## Metabolites identified in human urine by LC-MS/MS spectral matching across storage conditions

Urine was collected from ten people and split into aliquots that were handled in five ways: flash frozen, put through a simulated shipment, kept in a freezer for one or three months, or kept in a refrigerator for 24 hours. The compounds here were identified in all of these samples together by matching fragmentation spectra to reference libraries. The list therefore covers a mix of donors and storage treatments rather than one standard collection.

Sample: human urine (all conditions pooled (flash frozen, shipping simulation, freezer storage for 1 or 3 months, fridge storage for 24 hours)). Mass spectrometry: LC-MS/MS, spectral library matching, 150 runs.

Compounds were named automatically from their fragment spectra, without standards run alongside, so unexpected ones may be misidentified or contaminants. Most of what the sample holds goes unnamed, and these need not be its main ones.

Compound	Runs found in
N6-Threonylcarbamoyladenosine	149/150
Phenylacetylglutamine	149/150
Tryptophan	136/150
Phenylalanine	85/150
Theobromine	59/150
Riboflavin	51/150
N6-Succinyladenosine	45/150
Tyrosine	45/150
N1-Methyl-2-pyridone-5-carboxamide	44/150
Histidine	18/150
5-Hydroxyindoleacetic acid	17/150
Losartan carboxylic acid	17/150
Citalopram	16/150
Didesmethylcitalopram	16/150
Acyclovir	15/150
2-Hydroxyibuprofen	9/150
Amlodipine	8/150
N-Desmethylcitalopram	8/150
Pantothenic acid	8/150

Alongside normal urinary metabolites, such as the gut-microbial co-metabolite phenylacetylglutamine, the modified nucleosides N6-threonylcarbamoyladenosine and N6-succinyladenosine, and the niacin breakdown product N1-methyl-2-pyridone-5-carboxamide, the list contains drugs and their metabolites. These include citalopram with its two demethylated forms, losartan carboxylic acid, amlodipine, acyclovir and 2-hydroxyibuprofen, which reflect medication taken by some of the donors. Theobromine most likely comes from cocoa, tea or coffee in the diet. The roughly 150 runs are repeated aliquots, in triplicate across storage conditions, from only ten donors, so run counts overstate how many people a compound was found in.